**Proteome of differentiated epithelial cells from human colon organoids engrafted in mouse colon (1 to 209 of 6717)**

Human colon organoids were transplanted into mouse colon, where they form human epithelium inside the host mucosa. Differentiated surface epithelial cells of the engrafted tissue were located by AI-guided image classification and collected by laser microdissection for label-free mass spectrometry at low input.

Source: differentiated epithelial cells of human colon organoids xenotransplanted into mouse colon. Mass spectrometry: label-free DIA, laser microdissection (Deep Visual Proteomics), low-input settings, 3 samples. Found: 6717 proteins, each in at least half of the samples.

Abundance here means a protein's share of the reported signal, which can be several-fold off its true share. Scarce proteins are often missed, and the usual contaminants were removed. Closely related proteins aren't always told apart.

KRT19 (Keratin, type I cytoskeletal 19) [P08727]: 3.7%; KRT8 (Keratin, type II cytoskeletal 8) [P05787]: 2.7%; ACTG1 (Actin, cytoplasmic 2) [P63261]: 2.7%; H2BC18/H2BC9 (Histone H2B type 2-F) [Q5QNW6]: 2.5%; H2AC11/H2AC7/H2AC12/… (Histone H2A type 1) [P0C0S8]: 1.5%; S100A6 (Protein S100-A6) [P06703]: 1.3%; AGR2 (Anterior gradient protein 2 homolog) [O95994]: 0.88%; KRT18 (Keratin, type I cytoskeletal 18) [P05783]: 0.85%; FCGBP (IgGFc-binding protein) [Q9Y6R7]: 0.81%; TUBA4A (Tubulin alpha-4A chain) [P68366]: 0.74%; H4C1 (Histone H4) [P62805]: 0.72%; EEF1A1 (Elongation factor 1-alpha 1) [P68104]: 0.7%; LGALS3 (Galectin-3) [P17931]: 0.68%; LGALS4 (Galectin-4) [P56470]: 0.66%; H3-3A (Histone H3.3) [P84243]: 0.66%; TUBB4B (Tubulin beta-4B chain) [P68371]: 0.57%; KRT20 (Keratin, type I cytoskeletal 20) [P35900]: 0.56%; CALM2 (Calmodulin-2) [P0DP24]: 0.54%; H3-7 (Histone H3-7) [Q5TEC6]: 0.51%; UBC (Polyubiquitin-C) [P0CG48]: 0.5%; PKM (Pyruvate kinase PKM) [P14618]: 0.43%; YWHAE (14-3-3 protein epsilon) [P62258]: 0.42%.
GAPDH (Glyceraldehyde-3-phosphate dehydrogenase) [P04406]: 0.41%; H1-4 (Histone H1.4) [P10412]: 0.4%; HSPA8 (Heat shock cognate 71 kDa protein) [P11142]: 0.38%; ANXA2 (Annexin A2) [P07355]: 0.36%; ATP5F1B (ATP synthase F(1) complex subunit beta, mitochondrial) [P06576]: 0.35%; TUBB (Tubulin beta chain) [P07437]: 0.34%; TXN (Thioredoxin) [P10599]: 0.33%; TUBA1A (Tubulin alpha-1A chain) [Q71U36]: 0.31%; LMNA (Prelamin-A/C) [P02545]: 0.3%; S100A10 (Protein S100-A10) [P60903]: 0.3%; CRIP1 (Cysteine-rich protein 1) [P50238]: 0.29%; ATP5F1A (ATP synthase F(1) complex subunit alpha, mitochondrial) [P25705]: 0.28%; PRDX1 (Peroxiredoxin-1) [Q06830]: 0.28%; CFL1 (Cofilin-1) [P23528]: 0.27%; ATP1A1 (Sodium/potassium-transporting ATPase subunit alpha-1) [P05023]: 0.27%; CLCA1 (Calcium-activated chloride channel regulator 1) [A8K7I4]: 0.27%; HSPA5 (Endoplasmic reticulum chaperone BiP) [P11021]: 0.26%; ALDH2 (Aldehyde dehydrogenase, mitochondrial) [P05091]: 0.26%; PPIA (Peptidyl-prolyl cis-trans isomerase A) [P62937]: 0.26%; ACTN4 (Alpha-actinin-4) [O43707]: 0.25%; MYH9 (Myosin-9) [P35579]: 0.25%; GSN (Gelsolin) [P06396]: 0.25%.
MYL6 (Myosin light polypeptide 6) [P60660]: 0.25%; SLC25A5 (ADP/ATP translocase 2) [P05141]: 0.24%; CKMT1A (Creatine kinase U-type, mitochondrial) [P12532]: 0.23%; TPM2 (Tropomyosin beta chain) [P07951]: 0.23%; HSP90AB1 (Heat shock protein HSP 90-beta) [P08238]: 0.22%; HMGCS2 (Hydroxymethylglutaryl-CoA synthase, mitochondrial) [P54868]: 0.22%; ALDOA (Fructose-bisphosphate aldolase A) [P04075]: 0.22%; YWHAZ (14-3-3 protein zeta/delta) [P63104]: 0.21%; TRAP1 (Heat shock protein 75 kDa, mitochondrial) [Q12931]: 0.21%; ADH1C (Alcohol dehydrogenase 1C) [P00326]: 0.21%; DSP (Desmoplakin) [P15924]: 0.2%; PRDX5 (Peroxiredoxin-5, mitochondrial) [P30044]: 0.2%; ENO1 (Alpha-enolase) [P06733]: 0.2%; EEF2 (Elongation factor 2) [P13639]: 0.2%; VIM (Vimentin) [P08670]: 0.19%; MUC2 (Mucin-2) [Q02817]: 0.19%; MT-CO2 (Cytochrome c oxidase subunit 2) [P00403]: 0.19%; TPM3 (Tropomyosin alpha-3 chain) [P06753]: 0.19%; PFN1 (Profilin-1) [P07737]: 0.19%; HSPA6 (Heat shock 70 kDa protein 6) [P17066]: 0.19%; H1-5 (Histone H1.5) [P16401]: 0.18%; PLEC (Plectin) [Q15149]: 0.18%.
AHNAK (Neuroblast differentiation-associated protein AHNAK) [Q09666]: 0.18%; TAGLN2 (Transgelin-2) [P37802]: 0.18%; COL6A1 (Collagen alpha-1(VI) chain) [P12109]: 0.17%; LDHA (L-lactate dehydrogenase A chain) [P00338]: 0.17%; HSP90AA1 (Heat shock protein HSP 90-alpha) [P07900]: 0.17%; JUP (Junction plakoglobin) [P14923]: 0.17%; HNRNPA2B1 (Heterogeneous nuclear ribonucleoproteins A2/B1) [P22626]: 0.16%; HSPD1 (60 kDa heat shock protein, mitochondrial) [P10809]: 0.16%; SLC25A3 (Solute carrier family 25 member 3) [Q00325]: 0.15%; PIGR (Polymeric immunoglobulin receptor) [P01833]: 0.15%; IDH1 (Isocitrate dehydrogenase [NADP] cytoplasmic) [O75874]: 0.15%; S100A4 (Protein S100-A4) [P26447]: 0.15%; S100A11 (Protein S100-A11) [P31949]: 0.15%; MYH14 (Myosin-14) [Q7Z406]: 0.15%; FABP5 (Fatty acid-binding protein 5) [Q01469]: 0.15%; MVP (Major vault protein) [Q14764]: 0.15%; PDIA3 (Protein disulfide-isomerase A3) [P30101]: 0.14%; YWHAG (14-3-3 protein gamma) [P61981]: 0.14%; FBLL1 (RNA 2'-O-methyltransferase FBLL1) [A6NHQ2]: 0.14%; PRDX2 (Peroxiredoxin-2) [P32119]: 0.14%; TPM4 (Tropomyosin alpha-4 chain) [P67936]: 0.13%; MYH11 (Myosin-11) [P35749]: 0.13%.
COX4I1 (Cytochrome c oxidase subunit 4 isoform 1, mitochondrial) [P13073]: 0.13%; ACAA2 (3-ketoacyl-CoA thiolase, mitochondrial) [P42765]: 0.13%; COX5A (Cytochrome c oxidase subunit 5A, mitochondrial) [P20674]: 0.13%; GMDS (GDP-mannose 4,6 dehydratase) [O60547]: 0.12%; NME1 (Nucleoside diphosphate kinase A) [P15531]: 0.12%; PDLIM1 (PDZ and LIM domain protein 1) [O00151]: 0.12%; HNRNPA1 (Heterogeneous nuclear ribonucleoprotein A1) [P09651]: 0.12%; ARF1 (ADP-ribosylation factor 1) [P84077]: 0.12%; CS (Citrate synthase, mitochondrial) [O75390]: 0.12%; EZR (Ezrin) [P15311]: 0.12%; PSMA1 (Proteasome subunit alpha type-1) [P25786]: 0.12%; HSPE1 (10 kDa heat shock protein, mitochondrial) [P61604]: 0.12%; RPSA (Small ribosomal subunit protein uS2) [P08865]: 0.12%; EEF1G (Elongation factor 1-gamma) [P26641]: 0.11%; RPL27A (Large ribosomal subunit protein uL15) [P46776]: 0.11%; SRSF3 (Serine/arginine-rich splicing factor 3) [P84103]: 0.11%; MDH2 (Malate dehydrogenase, mitochondrial) [P40926]: 0.11%; RPS8 (Small ribosomal subunit protein eS8) [P62241]: 0.11%; COX6C (Cytochrome c oxidase subunit 6C) [P09669]: 0.11%; UQCRC1 (Cytochrome b-c1 complex subunit 1, mitochondrial) [P31930]: 0.11%; COL6A2 (Collagen alpha-2(VI) chain) [P12110]: 0.11%; TSPAN8 (Tetraspanin-8) [P19075]: 0.11%.
HSPA1A/HSPA1B (Heat shock 70 kDa protein 1A) [P0DMV8]: 0.11%; RPS26 (Small ribosomal subunit protein eS26) [P62854]: 0.11%; COX5B (Cytochrome c oxidase subunit 5B, mitochondrial) [P10606]: 0.11%; FLNA (Filamin-A) [P21333]: 0.11%; CDH17 (Cadherin-17) [Q12864]: 0.1%; NCL (Nucleolin) [P19338]: 0.1%; CLTC (Clathrin heavy chain 1) [Q00610]: 0.1%; HNRNPK (Heterogeneous nuclear ribonucleoprotein K) [P61978]: 0.1%; COPA (Coatomer subunit alpha) [P53621]: 0.1%; RPS4X (Small ribosomal subunit protein eS4, X isoform) [P62701]: 0.1%; NPM1 (Nucleophosmin) [P06748]: 0.1%; COL6A3 (Collagen alpha-3(VI) chain) [P12111]: 0.1%; PRDX3 (Thioredoxin-dependent peroxide reductase, mitochondrial) [P30048]: 0.1%; PLS1 (Plastin-1) [Q14651]: 0.1%; BRD10 (Uncharacterized bromodomain-containing protein 10) [Q5HYC2]: 0.1%; RAB1A (Ras-related protein Rab-1A) [P62820]: 0.1%; TUFM (Elongation factor Tu, mitochondrial) [P49411]: 0.1%; FABP1 (Fatty acid-binding protein, liver) [P07148]: 0.099%; TKT (Transketolase) [P29401]: 0.098%; HSP90B1 (Endoplasmin) [P14625]: 0.098%; RACK1 (Small ribosomal subunit protein RACK1) [P63244]: 0.098%; FLNB (Filamin-B) [O75369]: 0.097%.
MYL12A (Myosin regulatory light chain 12A) [P19105]: 0.097%; ARF4 (ADP-ribosylation factor 4) [P18085]: 0.097%; GPI (Glucose-6-phosphate isomerase) [P06744]: 0.097%; HSPA9 (Stress-70 protein, mitochondrial) [P38646]: 0.097%; EIF4A1 (Eukaryotic initiation factor 4A-I) [P60842]: 0.097%; FBN1 (Fibrillin-1) [P35555]: 0.095%; RPS3 (Small ribosomal subunit protein uS3) [P23396]: 0.095%; ALDH1A1 (Aldehyde dehydrogenase 1A1) [P00352]: 0.095%; TAGLN (Transgelin) [Q01995]: 0.095%; VCL (Vinculin) [P18206]: 0.094%; PHB1 (Prohibitin 1) [P35232]: 0.091%; RPS9 (Small ribosomal subunit protein uS4) [P46781]: 0.089%; AHCY (Adenosylhomocysteinase) [P23526]: 0.088%; WDR1 (WD repeat-containing protein 1) [O75083]: 0.087%; PPA1 (Inorganic pyrophosphatase) [Q15181]: 0.086%; ITLN1 (Intelectin-1) [Q8WWA0]: 0.085%; RPL18 (Large ribosomal subunit protein eL18) [Q07020]: 0.085%; TPI1 (Triosephosphate isomerase) [P60174]: 0.085%; RAB15 (Ras-related protein Rab-15) [P59190]: 0.084%; CLIC1 (Chloride intracellular channel protein 1) [O00299]: 0.084%; RPL7 (Large ribosomal subunit protein uL30) [P18124]: 0.083%; VIL1 (Villin-1) [P09327]: 0.083%.
PDCD6IP (Programmed cell death 6-interacting protein) [Q8WUM4]: 0.083%; CAPZB (F-actin-capping protein subunit beta) [P47756]: 0.082%; RPS2 (Small ribosomal subunit protein uS5) [P15880]: 0.082%; TPM1 (Tropomyosin alpha-1 chain) [P09493]: 0.081%; RPS25 (Small ribosomal subunit protein eS25) [P62851]: 0.08%; SLC12A2 (Solute carrier family 12 member 2) [P55011]: 0.08%; REG4 (Regenerating islet-derived protein 4) [Q9BYZ8]: 0.079%; ACADVL (Very long-chain specific acyl-CoA dehydrogenase, mitochondrial) [P49748]: 0.079%; SRI (Sorcin) [P30626]: 0.079%; PGK1 (Phosphoglycerate kinase 1) [P00558]: 0.077%; KHDRBS1 (KH domain-containing, RNA-binding, signal transduction-associated protein 1) [Q07666]: 0.077%; POSTN (Periostin) [Q15063]: 0.077%; HNRNPC (Heterogeneous nuclear ribonucleoproteins C1/C2) [P07910]: 0.077%; GSTP1 (Glutathione S-transferase P) [P09211]: 0.077%; S100A14 (Protein S100-A14) [Q9HCY8]: 0.077%; EEF1B2 (Elongation factor 1-beta) [P24534]: 0.077%; TMED9 (Transmembrane emp24 domain-containing protein 9) [Q9BVK6]: 0.077%; RPLP2 (Large ribosomal subunit protein P2) [P05387]: 0.076%; HNRNPU (Heterogeneous nuclear ribonucleoprotein U) [Q00839]: 0.076%; CD9 (CD9 antigen) [P21926]: 0.075%; IQGAP1 (Ras GTPase-activating-like protein IQGAP1) [P46940]: 0.075%; RPL12 (Large ribosomal subunit protein uL11) [P30050]: 0.075%.
ATP5F1D (ATP synthase F(1) complex subunit delta, mitochondrial) [P30049]: 0.074%; LMNB1 (Lamin-B1) [P20700]: 0.074%; SELENBP1 (Methanethiol oxidase) [Q13228]: 0.074%; YWHAB (14-3-3 protein beta/alpha) [P31946]: 0.074%; RPL8 (Large ribosomal subunit protein uL2) [P62917]: 0.074%; SRSF2 (Serine/arginine-rich splicing factor 2) [Q01130]: 0.073%; RPS3A (Small ribosomal subunit protein eS1) [P61247]: 0.073%; UQCRFS1 (Cytochrome b-c1 complex subunit Rieske, mitochondrial) [P47985]: 0.073%; LASP1 (LIM and SH3 domain protein 1) [Q14847]: 0.072%; CAPZA1 (F-actin-capping protein subunit alpha-1) [P52907]: 0.072%; RAN (GTP-binding nuclear protein Ran) [P62826]: 0.072%; ARPC4 (Actin-related protein 2/3 complex subunit 4) [P59998]: 0.072%; SFPQ (Splicing factor, proline- and glutamine-rich) [P23246]: 0.071%; FUS (RNA-binding protein FUS) [P35637]: 0.071%; HADHB (Trifunctional enzyme subunit beta, mitochondrial) [P55084]: 0.071%; RPL15 (Large ribosomal subunit protein eL15) [P61313]: 0.071%; LDHB (L-lactate dehydrogenase B chain) [P07195]: 0.071%; DLST (Dihydrolipoyllysine-residue succinyltransferase component of 2-oxoglutarate dehydrogenase complex, mitochondrial) [P36957]: 0.071%; SH3TC2 (SH3 domain and tetratricopeptide repeat-containing protein 2) [Q8TF17]: 0.07%; ACTR2 (Actin-related protein 2) [P61160]: 0.07%; GFPT1 (Glutamine--fructose-6-phosphate aminotransferase [isomerizing] 1) [Q06210]: 0.07%; SPTBN1 (Spectrin beta chain, non-erythrocytic 1) [Q01082]: 0.07%.
SQOR (Sulfide:quinone oxidoreductase, mitochondrial) [Q9Y6N5]: 0.07%; FTH1 (Ferritin heavy chain) [P02794]: 0.07%; DCN (Decorin) [P07585]: 0.07%; RAC1 (Ras-related C3 botulinum toxin substrate 1) [P63000]: 0.069%; AKR1C3 (Aldo-keto reductase family 1 member C3) [P42330]: 0.069%; HADH (Hydroxyacyl-coenzyme A dehydrogenase, mitochondrial) [Q16836]: 0.069%; GNAI2 (Guanine nucleotide-binding protein G(i) subunit alpha-2) [P04899]: 0.069%; CTNNB1 (Catenin beta-1) [P35222]: 0.068%; HNRNPD (Heterogeneous nuclear ribonucleoprotein D0) [Q14103]: 0.068%; EEF1D (Elongation factor 1-delta) [P29692]: 0.068%; ATP1B1 (Sodium/potassium-transporting ATPase subunit beta-1) [P05026]: 0.068%.

Keratins 19 and 8 lead the list, with keratins 18 and 20 also high, and markers of mature colonic epithelium such as galectin-4 and the goblet-cell proteins AGR2, FCGBP and CLCA1 rank highly. Collagens I and smooth-muscle actin also rank high, so the sample is not purely epithelial and includes stromal material. Proteins were matched against human sequences only, so conserved peptides from the surrounding mouse tissue can be counted as human.